Title: CELE_T28D6.6, Developmentally-regulated GTP-binding protein 1 in Caenorhabditis elegans

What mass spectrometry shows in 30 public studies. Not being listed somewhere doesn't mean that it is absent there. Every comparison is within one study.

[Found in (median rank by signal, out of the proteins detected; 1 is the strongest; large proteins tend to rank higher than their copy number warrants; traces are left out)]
* gonad	#560 of 2500 (1 study)
* whole animal	#750 of 4300 (5 studies, 260 to 1000)
* larva	#770 of 3300 (1 study)
* embryo	#620 of 1900 (1 study)
* whole organism	#920 of 4100 (6 studies, 730 to 1300)
* whole body	#1100 of 5100 (5 studies, 650 to 1300)
* young adult	#830 of 3000 (4 studies, 600 to 1300)
* intestine	#860 of 2100 (1 study)
* L4 larva	#790 of 1700 (1 study)
* dauer larva	#1100 of 3100 (1 study)
* adult worm	#950 of 2100 (1 study)

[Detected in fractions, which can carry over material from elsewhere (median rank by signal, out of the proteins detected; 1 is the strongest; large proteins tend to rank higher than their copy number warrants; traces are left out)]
* whole animal, insoluble fraction	#480 of 3900 (1 study)
* whole animal, polysomes	#730 of 2900 (1 study)

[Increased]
* L3 larvae (exiting dauer) vs dauer larvae, in whole daf-2(e1370) mutant Caenorhabditis elegans larvae: 2.3× (n=3)
* added Hsp16.2 vs no added chaperone, in insoluble fraction of lysate from non-synchronized hsp-17 deletion Caenorhabditis elegans heated at 37 °C: 2.7× (n=4)
* rpn-6 RNAi vs empty vector RNAi, in whole day 5 adult Caenorhabditis elegans worms: 2.6× (n=3)
* D76N β2-microglobulin expression vs control strain, in whole day-5 adult Caenorhabditis elegans (smg-1 background strain PD8120) grown at 25°C: 3.1× (n=3)

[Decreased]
* adult day 10 vs adult day 1, in single whole adult Caenorhabditis elegans worms: 1.7× (n=10)
* adult day 5 vs adult day 1, in single whole adult Caenorhabditis elegans worms: 2.1× (n=11)
* UV-B (60 mJ/cm2, 6 h) vs mock treatment, in whole L1 larvae of Caenorhabditis elegans (wild type N2): 1.6× (n=5)
* day 6 vs day 0, wild type, in insoluble protein aggregates from Caenorhabditis elegans: 1.6× (n=3)
* day 5 vs day 1 of adulthood, wild type, in whole adult C. elegans worms: 1.7× (n=4)
* daf-2(e1370) vs wild type, both at day 15 of adulthood, in whole adult C. elegans worms: 1.9× (n=4)

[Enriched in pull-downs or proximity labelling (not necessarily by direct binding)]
* UV-crosslinked vs non-crosslinked oligo(dT) capture, wild type, in oligo(dT) pull-downs from young adult wild-type Caenorhabditis elegans worms: quantified only in WT crosslinked (n=2)
* UV-crosslinked vs non-crosslinked oligo(dT) capture, vhl-1(ok161) mutant, in oligo(dT) pull-downs from young adult vhl-1(ok161) mutant Caenorhabditis elegans worms: 5.7× (n=2)
* ENDU-2::EGFP pull-down vs control pull-down, in anti-GFP immunoprecipitates from Caenorhabditis elegans animals: quantified only in ENDU-2 IP (n=2)

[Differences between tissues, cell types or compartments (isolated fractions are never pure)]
* gonad vs intestine, single-worm tissue, in Caenorhabditis elegans: 1.9× higher (n=6)